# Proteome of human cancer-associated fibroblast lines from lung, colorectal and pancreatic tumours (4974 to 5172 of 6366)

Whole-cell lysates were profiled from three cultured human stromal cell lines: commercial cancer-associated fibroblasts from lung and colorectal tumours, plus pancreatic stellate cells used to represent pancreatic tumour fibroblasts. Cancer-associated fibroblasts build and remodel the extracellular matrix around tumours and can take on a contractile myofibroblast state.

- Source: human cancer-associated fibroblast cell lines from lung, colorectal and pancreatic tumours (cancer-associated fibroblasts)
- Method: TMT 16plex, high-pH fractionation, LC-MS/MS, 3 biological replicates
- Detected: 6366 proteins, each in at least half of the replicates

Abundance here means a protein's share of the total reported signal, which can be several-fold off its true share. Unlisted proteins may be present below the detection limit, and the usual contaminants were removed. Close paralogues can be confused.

| Rank | Gene | Abundance (ppm) |
| --- | --- | --- |
| 4974 | BLTP3A | 15 |
| 4975 | GNPTAB | 15 |
| 4976 | CAMKK2 | 15 |
| 4977 | HOOK1 | 15 |
| 4978 | SUPT16H | 15 |
| 4979 | AGPAT3 | 15 |
| 4980 | SKA3 | 15 |
| 4981 | CCDC174 | 15 |
| 4982 | EEF1AKMT4 | 15 |
| 4983 | POLE | 15 |
| 4984 | ASB6 | 15 |
| 4985 | TAMM41 | 15 |
| 4986 | TTC39C | 15 |
| 4987 | MAD2L1 | 15 |
| 4988 | NCOA6 | 15 |
| 4989 | NAGPA | 15 |
| 4990 | GEMIN6 | 15 |
| 4991 | FSD1 | 15 |
| 4992 | PIKFYVE | 15 |
| 4993 | STAT5A | 15 |
| 4994 | PUS7L | 15 |
| 4995 | NISCH | 15 |
| 4996 | ZMYM3 | 15 |
| 4997 | STAMBPL1 | 15 |
| 4998 | TEAD1 | 15 |
| 4999 | UBE2B | 15 |
| 5000 | MRPS16 | 15 |
| 5001 | MAP3K2 | 15 |
| 5002 | USP36 | 15 |
| 5003 | SMG6 | 15 |
| 5004 | RPS4Y2 | 15 |
| 5005 | RAB11A | 15 |
| 5006 | LRRC20 | 15 |
| 5007 | DOP1B | 15 |
| 5008 | COA3 | 15 |
| 5009 | USP28 | 15 |
| 5010 | PAPOLG | 15 |
| 5011 | NKTR | 15 |
| 5012 | SLC7A6 | 15 |
| 5013 | RMND5A | 15 |
| 5014 | DGKZ | 15 |
| 5015 | BMP1 | 15 |
| 5016 | ADO | 15 |
| 5017 | CDCA2 | 15 |
| 5018 | ADCY3 | 15 |
| 5019 | UNC119B | 15 |
| 5020 | CDR2 | 15 |
| 5021 | ALKBH3 | 15 |
| 5022 | LSM5 | 15 |
| 5023 | FHIP2B | 15 |
| 5024 | BRPF1 | 15 |
| 5025 | CNOT2 | 15 |
| 5026 | TRIQK | 15 |
| 5027 | RFK | 15 |
| 5028 | ANTXR1 | 15 |
| 5029 | OSBPL2 | 15 |
| 5030 | TASOR2 | 15 |
| 5031 | EIPR1 | 15 |
| 5032 | ZNF503 | 15 |
| 5033 | LIMS4 | 15 |
| 5034 | PCBD2 | 15 |
| 5035 | C1orf52 | 15 |
| 5036 | ZNF830 | 15 |
| 5037 | MEN1 | 15 |
| 5038 | GGT1 | 15 |
| 5039 | CTBS | 15 |
| 5040 | COA7 | 15 |
| 5041 | CAMKK1 | 15 |
| 5042 | YJU2 | 15 |
| 5043 | SLC7A5 | 15 |
| 5044 | NOL4L | 15 |
| 5045 | TMA7 | 15 |
| 5046 | BLM | 15 |
| 5047 | SCO1 | 15 |
| 5048 | F8A1 | 15 |
| 5049 | DERL1 | 15 |
| 5050 | H1-2 | 14 |
| 5051 | COQ6 | 14 |
| 5052 | UBL5 | 14 |
| 5053 | RNF123 | 14 |
| 5054 | AGFG2 | 14 |
| 5055 | MED1 | 14 |
| 5056 | ELP6 | 14 |
| 5057 | NRBF2 | 14 |
| 5058 | PARS2 | 14 |
| 5059 | MOCS3 | 14 |
| 5060 | RCC1L | 14 |
| 5061 | KPTN | 14 |
| 5062 | PTMA | 14 |
| 5063 | FN3K | 14 |
| 5064 | EMILIN1 | 14 |
| 5065 | CD99 | 14 |
| 5066 | C9orf40 | 14 |
| 5067 | RSAD1 | 14 |
| 5068 | MRPL42 | 14 |
| 5069 | MTG2 | 14 |
| 5070 | PLD1 | 14 |
| 5071 | LRRC8E | 14 |
| 5072 | TNFRSF10D | 14 |
| 5073 | CHST14 | 14 |
| 5074 | ZMYM2 | 14 |
| 5075 | VSIG10 | 14 |
| 5076 | INTS15 | 14 |
| 5077 | ARHGEF28 | 14 |
| 5078 | CCNH | 14 |
| 5079 | SLC30A5 | 14 |
| 5080 | MBD1 | 14 |
| 5081 | SETD2 | 14 |
| 5082 | RAB22A | 14 |
| 5083 | ELL | 14 |
| 5084 | NSMCE4A | 14 |
| 5085 | GSTT1 | 14 |
| 5086 | CWC22 | 14 |
| 5087 | GLE1 | 14 |
| 5088 | POMGNT1 | 14 |
| 5089 | THG1L | 14 |
| 5090 | GPR89B | 14 |
| 5091 | DHRS3 | 14 |
| 5092 | CENPE | 14 |
| 5093 | TNIP1 | 14 |
| 5094 | STEEP1 | 14 |
| 5095 | WDR62 | 14 |
| 5096 | SNRPF | 14 |
| 5097 | PARL | 14 |
| 5098 | SHB | 14 |
| 5099 | ACD | 14 |
| 5100 | ZWINT | 14 |
| 5101 | CLDND1 | 14 |
| 5102 | RAB29 | 14 |
| 5103 | DAAM1 | 14 |
| 5104 | CEP85 | 14 |
| 5105 | MED10 | 14 |
| 5106 | CLSPN | 14 |
| 5107 | AP4M1 | 14 |
| 5108 | DUSP23 | 14 |
| 5109 | IMPA2 | 14 |
| 5110 | MPZL1 | 14 |
| 5111 | ATP6V0A2 | 14 |
| 5112 | FPGS | 14 |
| 5113 | FAM118A | 14 |
| 5114 | TANK | 14 |
| 5115 | SCAI | 14 |
| 5116 | DPCD | 14 |
| 5117 | BORCS6 | 14 |
| 5118 | PTPRG | 14 |
| 5119 | SDC4 | 13 |
| 5120 | PCYOX1L | 13 |
| 5121 | MGRN1 | 13 |
| 5122 | SUMO3 | 13 |
| 5123 | GALK2 | 13 |
| 5124 | CCM2 | 13 |
| 5125 | SEC14L1 | 13 |
| 5126 | RTN3 | 13 |
| 5127 | BEND3 | 13 |
| 5128 | SPINDOC | 13 |
| 5129 | CARD19 | 13 |
| 5130 | BLOC1S5 | 13 |
| 5131 | RING1 | 13 |
| 5132 | SLC39A11 | 13 |
| 5133 | BCL2L12 | 13 |
| 5134 | NAT14 | 13 |
| 5135 | HDAC3 | 13 |
| 5136 | TNIP2 | 13 |
| 5137 | REEP2 | 13 |
| 5138 | GPAT3 | 13 |
| 5139 | TBC1D24 | 13 |
| 5140 | CDK3 | 13 |
| 5141 | DDX18 | 13 |
| 5142 | ANKRD52 | 13 |
| 5143 | RAB33B | 13 |
| 5144 | LAMTOR3 | 13 |
| 5145 | KANSL1 | 13 |
| 5146 | KIAA0319L | 13 |
| 5147 | TTC7A | 13 |
| 5148 | ARHGEF16 | 13 |
| 5149 | C19orf47 | 13 |
| 5150 | YIPF3 | 13 |
| 5151 | PIP4K2A | 13 |
| 5152 | AHR | 13 |
| 5153 | ZNF207 | 13 |
| 5154 | CPSF4 | 13 |
| 5155 | AGAP1 | 13 |
| 5156 | ARPP19 | 13 |
| 5157 | TAF2 | 13 |
| 5158 | PYROXD1 | 13 |
| 5159 | PFKFB3 | 13 |
| 5160 | PSEN1 | 13 |
| 5161 | COX15 | 13 |
| 5162 | LDLRAP1 | 13 |
| 5163 | CHTF18 | 13 |
| 5164 | NHSL1 | 13 |
| 5165 | VAMP2 | 13 |
| 5166 | ATF7 | 13 |
| 5167 | ZDHHC20 | 13 |
| 5168 | DDX60 | 13 |
| 5169 | ANKZF1 | 13 |
| 5170 | SLC12A7 | 13 |
| 5171 | NFYB | 13 |
| 5172 | GTF2H5 | 13 |